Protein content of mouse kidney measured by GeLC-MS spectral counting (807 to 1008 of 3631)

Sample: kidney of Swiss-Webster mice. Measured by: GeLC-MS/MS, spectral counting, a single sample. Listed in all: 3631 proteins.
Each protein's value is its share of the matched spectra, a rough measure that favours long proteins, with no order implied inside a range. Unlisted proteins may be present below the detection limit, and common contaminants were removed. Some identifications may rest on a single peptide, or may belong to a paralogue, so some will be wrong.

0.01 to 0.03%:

| gene name | protein |
| --- | --- |
| 2310001A20Rik | Adipocyte plasma membrane-associated protein |
| 2410015M20Rik | Protein QIL1 |
| 2610016E04Rik | Putative uncharacterized protein |
| 2610301G19Rik | Protein KIAA1967 homolog |
| 2700060E02Rik | UPF0568 protein C14orf166 homolog |
| 9030617O03Rik | UPF0317 protein C14orf159 homolog, mitochondrial |
| Abce1 | ATP-binding cassette sub-family E member 1 |
| Actr2 | Actin-related protein 2 |
| Ahcyl1 | S-adenosylhomocysteine hydrolase-like protein 1 |
| Aimp2 | Aminoacyl tRNA synthase complex-interacting multifunctional protein 2 |
| Akr1c21 | Aldo-keto reductase family 1 member C21 |
| Aldh16a1 | Aldehyde dehydrogenase family 16 member A1 |
| Amdhd2 | N-acetylglucosamine-6-phosphate deacetylase |
| Ankfy1 | Rabankyrin-5 |
| Anxa11 | Annexin A11 |
| Anxa3 | Annexin A3 |
| Anxa4 | Annexin A4 |
| Ap3b1 | AP-3 complex subunit beta-1 |
| Arcn1 | Coatomer subunit delta |
| Arhgap1 | Rho GTPase-activating protein 1 |
| Arl8a | ADP-ribosylation factor-like protein 8A |
| As3mt | Arsenite methyltransferase |
| Atp2a3 | Sarcoplasmic/endoplasmic reticulum calcium ATPase 3 |
| Atp2b2 | Plasma membrane calcium-transporting ATPase 2 |
| Atp6v0d1 | V-type proton ATPase subunit d 1 |
| Atp6v1b1 | V-type proton ATPase subunit B, kidney isoform |
| Bcam | Basal cell adhesion molecule |
| Bckdhb | 2-oxoisovalerate dehydrogenase subunit beta, mitochondrial |
| Blvra | Biliverdin reductase A |
| Blvrb | Flavin reductase (NADPH) |
| Brp44l | Brain protein 44-like protein |
| Bsnd | Barttin |
| C630028N24Rik | Probable phosphotransferase LOC123688 homolog |
| Calu | Calumenin |
| Capn1 | Calpain-1 catalytic subunit |
| Capza2 | F-actin-capping protein subunit alpha-2 |
| Capzb | F-actin-capping protein subunit beta |
| Car12 | Car12 protein |
| Car3 | Carbonic anhydrase 3 |
| Cct5 | T-complex protein 1 subunit epsilon |
| Ciapin1 | Anamorsin |
| Clint1 | Clathrin interactor 1 |
| Clpp | ATP-dependent Clp protease proteolytic subunit, mitochondrial |
| Clybl | Citramalyl-CoA lyase, mitochondrial |
| Cml1 | camello-like 1 |
| Coasy | Bifunctional coenzyme A synthase |
| Cox5a | Cytochrome c oxidase subunit 5A, mitochondrial |
| Cpd | Carboxypeptidase D |
| Crip2 | Cysteine-rich protein 2 |
| Crk | Adapter molecule crk |
| Ctsz | Cathepsin Z |
| Cyb5 | Cytochrome b5 |
| Cyb5b | Cytochrome b5 type B |
| Cyfip1 | Cytoplasmic FMR1-interacting protein 1 |
| Cyp51 | Lanosterol 14-alpha demethylase |
| Dao | D-amino-acid oxidase |
| Ddost | Dolichyl-diphosphooligosaccharide--protein glycosyltransferase 48 kDa subunit |
| Dhrs1 | Dehydrogenase/reductase SDR family member 1 |
| Diap1 | Protein diaphanous homolog 1 |
| Dock5 | Dedicator of cytokinesis protein 5 |
| Dpep1 | Dipeptidase 1 |
| Dync1li1 | Cytoplasmic dynein 1 light intermediate chain 1 |
| Echdc2 | Enoyl-CoA hydratase domain-containing protein 2, mitochondrial |
| Ehd4 | EH domain-containing protein 4 |
| Eif3d | Eukaryotic translation initiation factor 3 subunit D |
| Eif3e | Eukaryotic translation initiation factor 3 subunit E |
| Eif4a2 | Eukaryotic initiation factor 4A-II |
| Eif5b | Eukaryotic translation initiation factor 5B |
| Fam120a | Constitutive coactivator of PPAR-gamma-like protein 1 |
| Fam162a | Protein FAM162A |
| Fam62a | Extended synaptotagmin-1 |
| Fth1 | Ferritin heavy chain |
| Ftl1 | Ferritin light chain 1 |
| Gars | Glycyl-tRNA synthetase |
| Gas2 | Growth arrest-specific protein 2 |
| Gbas | Protein NipSnap homolog 2 |
| Gbe1 | 1,4-alpha-glucan-branching enzyme |
| Gcat | 2-amino-3-ketobutyrate coenzyme A ligase, mitochondrial |
| Gdi1 | Rab GDP dissociation inhibitor alpha |
| Gfpt1 | Glutamine--fructose-6-phosphate aminotransferase [isomerizing] 1 |
| Gimap4 | GTPase IMAP family member 4 |
| Glo1 | Lactoylglutathione lyase |
| Gm3244 | NADH dehydrogenase [ubiquinone] 1 beta subcomplex subunit 4 |
| Gm8394 | similar to zeta proteasome chain |
| Gnai2 | Guanine nucleotide-binding protein G(i) subunit alpha-2 |
| Golga2 | Golgin subfamily A member 2 |
| Grpel1 | GrpE protein homolog 1, mitochondrial |
| Gsta3 | Glutathione S-transferase A3 |
| Gstt1 | Glutathione S-transferase theta-1 |
| Gstt2 | Glutathione S-transferase theta-2 |
| Haao | 3-hydroxyanthranilate 3,4-dioxygenase |
| Hdgf | Hepatoma-derived growth factor |
| Heatr7a | HEAT repeat containing 7A isoform 2 |
| Hip1r | Huntingtin-interacting protein 1-related protein |
| Hmgcl | Hydroxymethylglutaryl-CoA lyase, mitochondrial |
| Hnrnpm | Heterogeneous nuclear ribonucleoprotein M |
| Hook3 | Protein Hook homolog 3 |
| Hsd17b12 | Very-long-chain 3-oxoacyl-CoA reductase |
| Hspa1l | Heat shock 70 kDa protein 1-like |
| Ilk | Scaffold protein ILK |
| Kars | lysyl-tRNA synthetase isoform 1 |
| L2hgdh | L-2-hydroxyglutarate dehydrogenase, mitochondrial |
| Lamc1 | Laminin subunit gamma-1 |
| Lcp1 | Plastin-2 |
| Lgals1 | Galectin-1 |
| Lgmn | Legumain |
| LOC100040592 | Hydroxymethylglutaryl-CoA synthase, cytoplasmic |
| Lyplal1 | Lysophospholipase-like protein 1 |
| Man2a1 | Alpha-mannosidase 2 |
| Man2c1 | Alpha-mannosidase 2C1 |
| Mat2a | S-adenosylmethionine synthase isoform type-2 |
| Mdn1 | Midasin homolog |
| Mecr | Enoyl-[acyl-carrier-protein] reductase, mitochondrial |
| Mlec | Malectin |
| Mon2 | Protein MON2 homolog |
| Mpi | Mannose-6-phosphate isomerase |
| Mpp1 | 55 kDa erythrocyte membrane protein |
| Mtx2 | Metaxin-2 |
| Mupcdh | Mucin and cadherin-like protein |
| Mvp | Major vault protein |
| Napa | Alpha-soluble NSF attachment protein |
| Nars | Asparaginyl-tRNA synthetase, cytoplasmic |
| Nbas | Nbas protein |
| ND4 | NADH-ubiquinone oxidoreductase chain 4 |
| Ndufa11 | NADH dehydrogenase [ubiquinone] 1 alpha subcomplex subunit 11 |
| Ndufa6 | NADH dehydrogenase [ubiquinone] 1 alpha subcomplex subunit 6 |
| Ndufc2 | NADH dehydrogenase [ubiquinone] 1 subunit C2 |
| Ndufs7 | NADH dehydrogenase [ubiquinone] iron-sulfur protein 7, mitochondrial |
| Ndufv3 | NADH dehydrogenase [ubiquinone] flavoprotein 3, mitochondrial |
| Nln | Neurolysin, mitochondrial |
| Npc2 | NPC intracellular cholesterol transporter 2 |
| Nrd1 | Nardilysin |
| Nsdhl | Sterol-4-alpha-carboxylate 3-dehydrogenase, decarboxylating |
| Ociad1 | OCIA domain-containing protein 1 |
| Osbpl8 | Oxysterol-binding protein-related protein 8 |
| Pbld | Phenazine biosynthesis-like domain-containing protein 1 |
| Pdxdc1 | Pyridoxal-dependent decarboxylase domain-containing protein 1 |
| Pgls | 6-phosphogluconolactonase |
| Pgm1 | Phosphoglucomutase-1 |
| Picalm | Phosphatidylinositol-binding clathrin assembly protein |
| Plaa | Phospholipase A-2-activating protein |
| Pm20d1 | N-fatty-acyl-amino acid synthase/hydrolase PM20D1 |
| Psma4 | Proteasome subunit alpha type-4 |
| Psma6 | Proteasome subunit alpha type-6 |
| Psmb2 | Proteasome subunit beta type-2 |
| Psmc1 | 26S proteasome regulatory subunit 4 |
| Psmc3 | 26S proteasome regulatory subunit 6A |
| Psmc4 | 26S proteasome regulatory subunit 6B |
| Psmd11 | 26S proteasome non-ATPase regulatory subunit 11 |
| Psmd6 | 26S proteasome non-ATPase regulatory subunit 6 |
| Ptges2 | Prostaglandin E synthase 2 |
| Rab5b | Ras-related protein Rab-5B |
| Rac1 | Ras-related C3 botulinum toxin substrate 1 |
| Rdh16 | Retinol dehydrogenase 16 |
| Reg3g | Regenerating islet-derived protein 3-gamma |
| Rhot2 | Mitochondrial Rho GTPase 2 |
| Rpl23 | Large ribosomal subunit protein uL14 |
| Rpl6 | Large ribosomal subunit protein eL6 |
| Rpl7 | Large ribosomal subunit protein uL30 |
| Rps10 | Small ribosomal subunit protein eS10 |
| Rps17 | Small ribosomal subunit protein eS17 |
| Rps19 | Small ribosomal subunit protein eS19 |
| Rps3a | Small ribosomal subunit protein eS1 |
| Rps5 | Small ribosomal subunit protein uS7 |
| Sacm1l | Phosphatidylinositol-3-phosphatase SAC1 |
| Scpep1 | Retinoid-inducible serine carboxypeptidase |
| Scrn2 | Secernin-2 |
| Sec22b | Vesicle-trafficking protein SEC22b |
| Sept2 | Septin-2 |
| Sf3b3 | Splicing factor 3B subunit 3 |
| Skp1a | S-phase kinase-associated protein 1 |
| Slc16a1 | Monocarboxylate transporter 1 |
| Slc22a2 | Solute carrier family 22 member 2 |
| Slc2a2 | Solute carrier family 2, facilitated glucose transporter member 2 |
| Slc5a1 | Sodium/glucose cotransporter 1 |
| Slc7a8 | Large neutral amino acids transporter small subunit 2 |
| Snap23 | Synaptosomal-associated protein 23 |
| Snx3 | Sorting nexin-3 |
| Spcs2 | Signal peptidase complex subunit 2 |
| Sri | Sorcin |
| Strap | Serine-threonine kinase receptor-associated protein |
| Stt3b | Dolichyl-diphosphooligosaccharide--protein glycosyltransferase subunit STT3B |
| Supt6h | Transcription elongation factor SPT6 |
| Susd2 | Sushi domain-containing protein 2 |
| Tagln | Transgelin |
| Thop1 | Thimet oligopeptidase |
| Timm50 | Mitochondrial import inner membrane translocase subunit TIM50 |
| Tmed10 | Transmembrane emp24 domain-containing protein 10 |
| Tpd52 | Tumor protein D52 |
| Tpd52l2 | Tumor protein D54 |
| Tsfm | Elongation factor Ts, mitochondrial |
| Ttr | Transthyretin |
| Txn1 | Thioredoxin |
| Txnrd1 | Thioredoxin reductase 1, cytoplasmic |
| Uba2 | SUMO-activating enzyme subunit 2 |
| Ube2n | Ubiquitin-conjugating enzyme E2 N |
| Ube2v1 | Ubiquitin-conjugating enzyme E2 variant 1 |
| Uqcrb | Cytochrome b-c1 complex subunit 7 |
| Vapa | Vesicle-associated membrane protein-associated protein A |
| Vdac2 | Non-selective voltage-gated ion channel VDAC2 |
| Ywhab | 14-3-3 protein beta/alpha |
| Ywhag | 14-3-3 protein gamma |